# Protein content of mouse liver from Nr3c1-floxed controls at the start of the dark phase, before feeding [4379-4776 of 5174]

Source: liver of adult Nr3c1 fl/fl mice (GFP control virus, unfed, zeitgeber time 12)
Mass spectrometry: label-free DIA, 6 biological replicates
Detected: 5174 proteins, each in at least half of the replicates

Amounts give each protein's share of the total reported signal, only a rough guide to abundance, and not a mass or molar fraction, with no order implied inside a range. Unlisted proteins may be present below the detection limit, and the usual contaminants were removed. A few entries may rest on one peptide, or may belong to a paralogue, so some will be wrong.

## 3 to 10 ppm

| gene name | protein name |
| --- | --- |
| Aamdc | Mth938 domain-containing protein |
| Ablim1 | Actin-binding LIM protein 1 |
| Ablim3 | Actin-binding LIM protein 3 |
| Actr10 | Actin-related protein 10 |
| Adat1 | tRNA-specific adenosine deaminase 1 |
| Afm | Afamin |
| Agps | Alkyldihydroxyacetonephosphate synthase, peroxisomal |
| Agrn | Agrin |
| Ahctf1 | Protein ELYS |
| Akt1 | RAC-alpha serine/threonine-protein kinase |
| Alas2 | 5-aminolevulinate synthase, erythroid-specific, mitochondrial |
| Alg3 | Dol-P-Man:Man(5)GlcNAc(2)-PP-Dol alpha-1,3-mannosyltransferase |
| Ankle2 | Ankyrin repeat and LEM domain-containing protein 2 |
| Arhgap18 | Rho GTPase-activating protein 18 |
| Arhgap29 | Rho GTPase-activating protein 29 |
| Arhgap35 | Rho GTPase-activating protein 35 |
| Armc8 | Armadillo repeat-containing protein 8 |
| Atp7b | Copper-transporting ATPase 2 |
| Atp9b | Probable phospholipid-transporting ATPase IIB |
| Atxn3 | Ataxin-3 |
| Aven | Cell death regulator Aven |
| B4galt1 | Beta-1,4-galactosyltransferase 1 |
| Bcas2 | Pre-mRNA-splicing factor SPF27 |
| Bin2 | Bridging integrator 2 |
| Bles03 | UPF0696 protein C11orf68 homolog |
| Bloc1s3 | Biogenesis of lysosome-related organelles complex 1 subunit 3 |
| Bloc1s4 | Biogenesis of lysosome-related organelles complex 1 subunit 4 |
| Bpgm | Bisphosphoglycerate mutase |
| Brap | BRCA1-associated protein |
| Brd4 | Bromodomain-containing protein 4 |
| C1qb | Complement C1q subcomponent subunit B |
| Cacul1 | CDK2-associated and cullin domain-containing protein 1 |
| Camk2g | Calcium/calmodulin-dependent protein kinase type II subunit gamma |
| Camp | Cathelicidin antimicrobial peptide |
| Cant1 | Soluble calcium-activated nucleotidase 1 |
| Capg | Macrophage-capping protein |
| Ccdc30 | Coiled-coil domain-containing protein 30 |
| Ccdc90b | Coiled-coil domain-containing protein 90B, mitochondrial |
| Cd5l | CD5 antigen-like |
| Cdh13 | Cadherin-13 |
| Cdk9 | Cyclin-dependent kinase 9 |
| Cdkn2aip | CDKN2A-interacting protein |
| Cebpa | CCAAT/enhancer-binding protein alpha |
| Cemip2 | Cell surface hyaluronidase |
| Cep170b | Centrosomal protein of 170 kDa protein B |
| Chchd1 | Small ribosomal subunit protein mS37 |
| Chchd6 | MICOS complex subunit Mic25 |
| Chmp7 | Charged multivesicular body protein 7 |
| Clasp2 | CLIP-associating protein 2 |
| Clcn4 | H(+)/Cl(-) exchange transporter 4 |
| Clec3b | Tetranectin |
| Cnot10 | CCR4-NOT transcription complex subunit 10 |
| Cobl | Protein cordon-bleu |
| Cog1 | Conserved oligomeric Golgi complex subunit 1 |
| Col5a2 | Collagen alpha-2(V) chain |
| Commd5 | COMM domain-containing protein 5 |
| Cpb2 | Carboxypeptidase B2 |
| Cpd | Carboxypeptidase D |
| Cpsf7 | Cleavage and polyadenylation specificity factor subunit 7 |
| Crnkl1 | Crooked neck-like protein 1 |
| Crygn | Gamma-crystallin N |
| Ctdp1 | RNA polymerase II subunit A C-terminal domain phosphatase |
| Ctu2 | Cytoplasmic tRNA 2-thiolation protein 2 |
| Cwc22 | Pre-mRNA-splicing factor CWC22 homolog |
| Cyb5d2 | Neuferricin |
| Cygb | Cytoglobin |
| Cyp2u1 | Cytochrome P450 2U1 |
| Cyria | CYFIP-related Rac1 interactor A |
| Daam1 | Disheveled-associated activator of morphogenesis 1 |
| Dapk1 | Death-associated protein kinase 1 |
| Dbr1 | Lariat debranching enzyme |
| Dcaf1 | DDB1- and CUL4-associated factor 1 |
| Ddx18 | ATP-dependent RNA helicase DDX18 |
| Ddx24 | ATP-dependent RNA helicase DDX24 |
| Ddx27 | Probable ATP-dependent RNA helicase DDX27 |
| Ddx50 | ATP-dependent RNA helicase DDX50 |
| Ddx56 | Probable ATP-dependent RNA helicase DDX56 |
| Dlgap4 | Disks large-associated protein 4 |
| Dnph1 | 5-hydroxymethyl-dUMP N-hydrolase |
| Dock1 | Dedicator of cytokinesis protein 1 |
| Dock7 | Dedicator of cytokinesis protein 7 |
| Dop1b | Protein DOP1B |
| Dph1 | 2-(3-amino-3-carboxypropyl)histidine synthase subunit 1 |
| Dpt | Dermatopontin |
| Edc3 | Enhancer of mRNA-decapping protein 3 |
| Efnb1 | Ephrin-B1 |
| Elmo2 | Engulfment and cell motility protein 2 |
| Elp4 | Elongator complex protein 4 |
| Eml3 | Echinoderm microtubule-associated protein-like 3 |
| Epb41l1 | Band 4.1-like protein 1 |
| Eral1 | GTPase Era, mitochondrial |
| Esrra | Steroid hormone receptor ERR1 |
| Evi5 | Ecotropic viral integration site 5 protein |
| Exoc2 | Exocyst complex component 2 |
| Exoc3 | Exocyst complex component 3 |
| Exoc6 | Exocyst complex component 6 |
| Exosc4 | Exosome complex component RRP41 |
| Exosc7 | Exosome complex exonuclease RRP42 |
| F5 | Coagulation factor V |
| F7 | Coagulation factor VII |
| Fam25a | Protein FAM25A |
| Fam76a | Protein FAM76A |
| Fbn1 | Fibrillin-1 |
| Fbxl20 | F-box/LRR-repeat protein 20 |
| Fmr1 | Fragile X messenger ribonucleoprotein 1 |
| Fntb | Protein farnesyltransferase subunit beta |
| Focad | Focadhesin |
| Foxo3 | Forkhead box protein O3 |
| Gabbr2 | Gamma-aminobutyric acid type B receptor subunit 2 |
| Gbp3 | Guanylate-binding protein 3 |
| Gca | Grancalcin |
| Gcc1 | GRIP and coiled-coil domain-containing protein 1 |
| Gde1 | Glycerophosphodiester phosphodiesterase 1 |
| Ghdc | GH3 domain-containing protein |
| Ghr | Growth hormone receptor |
| Gimd1 | GTPase IMAP family member GIMD1 |
| Git1 | ARF GTPase-activating protein GIT1 |
| Gla | Alpha-galactosidase A |
| Glipr2 | Golgi-associated plant pathogenesis-related protein 1 |
| Gng5 | Guanine nucleotide-binding protein G(I)/G(S)/G(O) subunit gamma-5 |
| Gnl3 | Guanine nucleotide-binding protein-like 3 |
| Golga3 | Golgin subfamily A member 3 |
| Gpat4 | Glycerol-3-phosphate acyltransferase 4 |
| Gramd2b | GRAM domain-containing protein 2B |
| Gtf2b | Transcription initiation factor IIB |
| Gtf2e1 | General transcription factor IIE subunit 1 |
| Gtf2f1 | General transcription factor IIF subunit 1 |
| Gtf2f2 | General transcription factor IIF subunit 2 |
| Gtf3c4 | General transcription factor 3C polypeptide 4 |
| Gtpbp8 | GTP-binding protein 8 |
| Gucy1b1 | Guanylate cyclase soluble subunit beta-1 |
| H2bc26/H2bu2 | Histone H2B type 3-B |
| Hcls1 | Hematopoietic lineage cell-specific protein |
| Hdac10 | Polyamine deacetylase HDAC10 |
| Heatr3 | HEAT repeat-containing protein 3 |
| Heatr5b | HEAT repeat-containing protein 5B |
| Hgfac | Hepatocyte growth factor activator serine protease |
| Hivep3 | Transcription factor HIVEP3 |
| Hnf1a | Hepatocyte nuclear factor 1-alpha |
| Hook2 | Protein Hook homolog 2 |
| Icmt | Protein-S-isoprenylcysteine O-methyltransferase |
| Ifit3 | Interferon-induced protein with tetratricopeptide repeats 3 |
| Igf2r | Cation-independent mannose-6-phosphate receptor |
| Igfals | Insulin-like growth factor-binding protein complex acid labile subunit |
| Ighv1-62-3/Ighv1-72 | Ig heavy chain V region 186-1 |
| Igkv12-41 | Immunoglobulin kappa chain variable 12-41 |
| Il16 | Pro-interleukin-16 |
| Ilrun | Protein ILRUN |
| Inpp5b | Type II inositol 1,4,5-trisphosphate 5-phosphatase |
| IntS13 | Integrator complex subunit 13 |
| Ints2 | Integrator complex subunit 2 |
| Ints3 | Integrator complex subunit 3 |
| Ints6 | Integrator complex subunit 6 |
| Ints7 | Integrator complex subunit 7 |
| Ints8 | Integrator complex subunit 8 |
| Irf2bp2 | Interferon regulatory factor 2-binding protein 2 |
| Irf6 | Interferon regulatory factor 6 |
| Irs1 | Insulin receptor substrate 1 |
| Isy1 | Pre-mRNA-splicing factor ISY1 homolog |
| Itga3 | Integrin alpha-3 |
| Itgb2 | Integrin beta-2 |
| Itgb5 | Integrin beta-5 |
| Itpr1 | Inositol 1,4,5-trisphosphate-gated calcium channel ITPR1 |
| Itprid2 | Protein ITPRID2 |
| Itsn2 | Intersectin-2 |
| Jpt1 | Jupiter microtubule associated homolog 1 |
| Kctd21 | BTB/POZ domain-containing protein KCTD21 |
| Kctd8 | BTB/POZ domain-containing protein KCTD8 |
| Klhdc4 | Kelch domain-containing protein 4 |
| Kpna4 | Importin subunit alpha-3 |
| Kti12 | Protein KTI12 homolog |
| Lama5 | Laminin subunit alpha-5 |
| Lancl2 | LanC-like protein 2 |
| Lig3 | DNA ligase 3 |
| Lipc | Hepatic triacylglycerol lipase |
| Lpin2 | Phosphatidate phosphatase LPIN2 |
| Lrat | Lecithin retinol acyltransferase |
| Lsg1 | Large subunit GTPase 1 homolog |
| Lsp1 | Lymphocyte-specific protein 1 |
| Ltn1 | E3 ubiquitin-protein ligase listerin |
| Luzp1 | Leucine zipper protein 1 |
| Lyrm7 | Complex III assembly factor LYRM7 |
| Map1s | Microtubule-associated protein 1S |
| Map4k3 | Mitogen-activated protein kinase kinase kinase kinase 3 |
| Map7d1 | MAP7 domain-containing protein 1 |
| Mapre2 | Microtubule-associated protein RP/EB family member 2 |
| Mark2 | Serine/threonine-protein kinase MARK2 |
| Mau2 | MAU2 chromatid cohesion factor homolog |
| Mdc1 | Mediator of DNA damage checkpoint protein 1 |
| Me2 | NAD-dependent malic enzyme, mitochondrial |
| Med1 | Mediator of RNA polymerase II transcription subunit 1 |
| Met | Hepatocyte growth factor receptor |
| Mettl13 | eEF1A lysine and N-terminal methyltransferase |
| Mfsd3 | Major facilitator superfamily domain-containing protein 3 |
| Mgmt | Methylated-DNA--protein-cysteine methyltransferase |
| Micu1 | Calcium uptake protein 1, mitochondrial |
| Micu2 | Calcium uptake protein 2, mitochondrial |
| Minpp1 | Multiple inositol polyphosphate phosphatase 1 |
| Mlf2 | Myeloid leukemia factor 2 |
| Mlst8 | Target of rapamycin complex subunit LST8 |
| Mndal | Myeloid cell nuclear differentiation antigen-like protein |
| Mphosph8 | M-phase phosphoprotein 8 |
| Mpo | Myeloperoxidase |
| Mrfap1 | MORF4 family-associated protein 1 |
| Mrtfb | Myocardin-related transcription factor B |
| Msh2 | DNA mismatch repair protein Msh2 |
| Mtfr1 | Mitochondrial fission regulator 1 |
| Mtmr1 | Phosphatidylinositol-3-phosphate phosphatase MTMR1 |
| Mtrfr | Mitochondrial translation release factor in rescue |
| Mul1 | Mitochondrial ubiquitin ligase activator of NFKB 1 |
| N4bp2l1 | NEDD4-binding protein 2-like 1 |
| Naalad2 | N-acetylated-alpha-linked acidic dipeptidase 2 |
| Nagpa | N-acetylglucosamine-1-phosphodiester alpha-N-acetylglucosaminidase |
| Nelfa | Negative elongation factor A |
| Ngef | Ephexin-1 |
| Nhsl3 | NHS-like protein 3 |
| Nid1 | Nidogen-1 |
| Ninj1 | Ninjurin-1 |
| Nipbl | Nipped-B-like protein |
| Nmd3 | 60S ribosomal export protein NMD3 |
| Nol6 | Nucleolar protein 6 |
| Nosip | Nitric oxide synthase-interacting protein |
| Nrbf2 | Nuclear receptor-binding factor 2 |
| Nsd3 | Histone-lysine N-methyltransferase NSD3 |
| Nt5dc1 | 5'-nucleotidase domain-containing protein 1 |
| Nt5dc3 | 5'-nucleotidase domain-containing protein 3 |
| Nudt6 | Nucleoside diphosphate-linked moiety X motif 6 |
| Nup98 | Nuclear pore complex protein Nup98-Nup96 |
| Nxf1 | Nuclear RNA export factor 1 |
| Otud4 | OTU domain-containing protein 4 |
| P01644 | Ig kappa chain V-V region HP R16.7 |
| P01843 | Ig lambda-1 chain C region |
| P18526 | Ig heavy chain V region 345 |
| P4ha1 | Prolyl 4-hydroxylase subunit alpha-1 |
| Paf1 | RNA polymerase II-associated factor 1 homolog |
| Pald1 | Paladin |
| Pank3 | Pantothenate kinase 3 |
| Pank4 | 4'-phosphopantetheine phosphatase |
| Papola | Poly(A) polymerase alpha |
| Papss1 | Bifunctional 3'-phosphoadenosine 5'-phosphosulfate synthase 1 |
| Paxbp1 | PAX3- and PAX7-binding protein 1 |
| Pbdc1 | Protein PBDC1 |
| Pcid2 | PCI domain-containing protein 2 |
| Pdcd11 | Protein RRP5 homolog |
| Pde2a | cGMP-dependent 3',5'-cyclic phosphodiesterase |
| Pds5a | Sister chromatid cohesion protein PDS5 homolog A |
| Pigt | GPI-anchor transamidase component PIGT |
| Pik3c3 | Phosphatidylinositol 3-kinase catalytic subunit type 3 |
| Pik3r4 | Phosphoinositide 3-kinase regulatory subunit 4 |
| Pip4k2b | Phosphatidylinositol 5-phosphate 4-kinase type-2 beta |
| Pip4k2c | Phosphatidylinositol 5-phosphate 4-kinase type-2 gamma |
| Pkn2 | Serine/threonine-protein kinase N2 |
| Plin5 | Perilipin-5 |
| Plod1 | Procollagen-lysine,2-oxoglutarate 5-dioxygenase 1 |
| Pnpla6 | Patatin-like phospholipase domain-containing protein 6 |
| Podxl | Podocalyxin |
| Poglut1 | Protein O-glucosyltransferase 1 |
| Polr2b | DNA-directed RNA polymerase II subunit RPB2 |
| Pomt2 | Protein O-mannosyl-transferase 2 |
| Ppil2 | RING-type E3 ubiquitin-protein ligase PPIL2 |
| Ppl | Periplakin |
| Ppp1r10 | Serine/threonine-protein phosphatase 1 regulatory subunit 10 |
| Ppp1r14b | Protein phosphatase 1 regulatory subunit 14B |
| Ppp6r2 | Serine/threonine-protein phosphatase 6 regulatory subunit 2 |
| Prkci | Protein kinase C iota type |
| Prox1 | Prospero homeobox protein 1 |
| Prpf38b | Pre-mRNA-splicing factor 38B |
| Psmd10 | 26S proteasome non-ATPase regulatory subunit 10 |
| Psph | Phosphoserine phosphatase |
| Ptpn9 | Tyrosine-protein phosphatase non-receptor type 9 |
| Ptprj | Receptor-type tyrosine-protein phosphatase eta |
| Pusl1 | tRNA pseudouridine synthase-like 1 |
| Q9D9H8 | Mitochondrial protein C2orf69 homolog |
| Qsox1 | Sulfhydryl oxidase 1 |
| Rab12 | Ras-related protein Rab-12 |
| Rabep1 | Rab GTPase-binding effector protein 1 |
| Rabgef1 | Rab5 GDP/GTP exchange factor |
| Ralgapb | Ral GTPase-activating protein subunit beta |
| Rbbp6 | E3 ubiquitin-protein ligase RBBP6 |
| Rbm26 | RNA-binding protein 26 |
| Rbm27 | RNA-binding protein 27 |
| Rbm42 | RNA-binding protein 42 |
| Rcn2 | Reticulocalbin-2 |
| Rcsd1 | CapZ-interacting protein |
| Reps1 | RalBP1-associated Eps domain-containing protein 1 |
| Retreg2 | Reticulophagy regulator 2 |
| Rgl3 | Ral guanine nucleotide dissociation stimulator-like 3 |
| Rhod | Rho-related GTP-binding protein RhoD |
| Ric8a | Chaperone Ric-8A |
| Rilp | Rab-interacting lysosomal protein |
| Rin3 | Ras and Rab interactor 3 |
| Rnaseh2b | Ribonuclease H2 subunit B |
| Rnf214 | RING finger protein 214 |
| Rnf40 | E3 ubiquitin-protein ligase BRE1B |
| Robo1 | Roundabout homolog 1 |
| Rpa3 | Replication protein A 14 kDa subunit |
| Rpp25l | Ribonuclease P protein subunit p25-like protein |
| Rptor | Regulatory-associated protein of mTOR |
| Rsrc2 | Arginine/serine-rich coiled-coil protein 2 |
| Rtp3 | Receptor-transporting protein 3 |
| Saraf | Store-operated calcium entry-associated regulatory factor |
| Scap | Sterol regulatory element-binding protein cleavage-activating protein |
| Scyl3 | Protein-associating with the carboxyl-terminal domain of ezrin |
| Sdf2 | Stromal cell-derived factor 2 |
| Selenop | Selenoprotein P |
| Senp3 | Sentrin-specific protease 3 |
| Serpina10 | Protein Z-dependent protease inhibitor |
| Serpina6 | Corticosteroid-binding globulin |
| Skt | Sickle tail protein |
| Slc25a40 | Mitochondrial glutathione transporter SLC25A40 |
| Slc35d2 | Nucleotide sugar transporter SLC35D2 |
| Slc44a1 | Choline transporter-like protein 1 |
| Slc47a1 | Multidrug and toxin extrusion protein 1 |
| Slfn5 | Schlafen family member 5 |
| Smg9 | Nonsense-mediated mRNA decay factor SMG9 |
| Smndc1 | Survival of motor neuron-related-splicing factor 30 |
| Smoc1 | SPARC-related modular calcium-binding protein 1 |
| Smpd1 | Sphingomyelin phosphodiesterase |
| Sod3 | Extracellular superoxide dismutase [Cu-Zn] |
| Spast | Spastin |
| Spout1 | 28S rRNA (uridine-N(3))-methyltransferase |
| Srek1 | Splicing regulatory glutamine/lysine-rich protein 1 |
| Srgap2 | SLIT-ROBO Rho GTPase-activating protein 2 |
| Stag2 | Cohesin subunit SA-2 |
| Stat6 | Signal transducer and transcription activator 6 |
| Stk11 | Serine/threonine-protein kinase STK11 |
| Stk16 | Serine/threonine-protein kinase 16 |
| Stmn2 | Stathmin-2 |
| Strn4 | Striatin-4 |
| Stx16 | Syntaxin-16 |
| Stx6 | Syntaxin-6 |
| Stxbp1 | Syntaxin-binding protein 1 |
| Supt5h | Transcription elongation factor SPT5 |
| Surf6 | Surfeit locus protein 6 |
| Syne3 | Nesprin-3 |
| Synj1 | Synaptojanin-1 |
| Synrg | Synergin gamma |
| Tacc1 | Transforming acidic coiled-coil-containing protein 1 |
| Tbc1d13 | TBC1 domain family member 13 |
| Tbc1d22a | TBC1 domain family member 22A |
| Tbck | TBC domain-containing protein kinase-like protein |
| Tbl1xr1 | F-box-like/WD repeat-containing protein TBL1XR1 |
| Tbxas1 | Thromboxane-A synthase |
| Tcof1 | Treacle protein |
| Tdrp | Testis development-related protein |
| Tfb1m | Dimethyladenosine transferase 1, mitochondrial |
| Thnsl1 | Threonine synthase-like 1 |
| Thoc1 | THO complex subunit 1 |
| Thoc2 | THO complex subunit 2 |
| Thoc5 | THO complex subunit 5 homolog |
| Tiam2 | Rho guanine nucleotide exchange factor TIAM2 |
| Timm21 | Mitochondrial import inner membrane translocase subunit Tim21 |
| Tmcc1 | Transmembrane and coiled-coil domains protein 1 |
| Tmem129 | E3 ubiquitin-protein ligase TM129 |
| Tmem70 | Transmembrane protein 70, mitochondrial |
| Tnc | Tenascin |
| Toe1 | Target of EGR1 protein 1 |
| Tom1l1 | TOM1-like protein 1 |
| Tox4 | TOX high mobility group box family member 4 |
| Tpcn1 | Two pore calcium channel protein 1 |
| Tpst2 | Protein-tyrosine sulfotransferase 2 |
| Trafd1 | TRAF-type zinc finger domain-containing protein 1 |
| Trim56 | E3 ubiquitin-protein ligase TRIM56 |
| Triobp | TRIO and F-actin-binding protein |
| Trmt5 | tRNA (guanine(37)-N(1))-methyltransferase |
| Trmt6 | tRNA (adenine(58)-N(1))-methyltransferase non-catalytic subunit TRM6 |
| Trmt61a | tRNA (adenine(58)-N(1))-methyltransferase catalytic subunit TRMT61A |
| Tspan14 | Tetraspanin-14 |
| Tssc4 | U5 small nuclear ribonucleoprotein TSSC4 |
| Tubgcp2 | Gamma-tubulin complex component 2 |
| Tyw1 | S-adenosyl-L-methionine-dependent tRNA 4-demethylwyosine synthase TYW1 |
| Ube2o | (E3-independent) E2 ubiquitin-conjugating enzyme UBE2O |
| Ubr3 | E3 ubiquitin-protein ligase UBR3 |
| Unc45a | Protein unc-45 homolog A |
| Utp14a | U3 small nucleolar RNA-associated protein 14 homolog A |
| Vnn3 | Vascular non-inflammatory molecule 3 |
| Vps39 | Vam6/Vps39-like protein |
| Vps41 | Vacuolar protein sorting-associated protein 41 homolog |
| Vps45 | Vacuolar protein sorting-associated protein 45 |
| Vti1a | Vesicle transport through interaction with t-SNAREs homolog 1A |
| Vwf | von Willebrand factor |
| Wbp11 | WW domain-binding protein 11 |
| Wdr18 | WD repeat-containing protein 18 |
| Wdr45b | WD repeat domain phosphoinositide-interacting protein 3 |
| Wnk1 | Serine/threonine-protein kinase WNK1 |
| Wtap | Pre-mRNA-splicing regulator WTAP |
| Xaf1 | XIAP-associated factor 1 |
| Xiap | E3 ubiquitin-protein ligase XIAP |
| Xrcc1 | DNA repair protein XRCC1 |
| Ypel5 | Protein yippee-like 5 |
| Zbp1 | Z-DNA-binding protein 1 |
| Zc3h11a | Zinc finger CCCH domain-containing protein 11A |
| Zc3h18 | Zinc finger CCCH domain-containing protein 18 |
| Zc3hc1 | Zinc finger C3HC-type protein 1 |
| Zfyve19 | Abscission/NoCut checkpoint regulator |
| Znf281 | Zinc finger protein 281 |
| Znf830 | Zinc finger protein 830 |
| Zranb2 | Zinc finger Ran-binding domain-containing protein 2 |